Title: Trypanosoma cruzi Kinetoplast DNA-associated protein (Tc00.1047053509213.40)

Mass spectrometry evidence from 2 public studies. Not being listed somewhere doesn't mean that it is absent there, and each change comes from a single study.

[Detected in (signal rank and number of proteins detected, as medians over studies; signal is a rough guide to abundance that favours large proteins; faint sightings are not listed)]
- amastigotes | rank 340 of 4700 (1 study)
- epimastigotes | rank 760 of 7500 (1 study)
- trypomastigotes | rank 700 of 3400 (1 study)
- cultured cells | rank 740 of 1900 (1 study)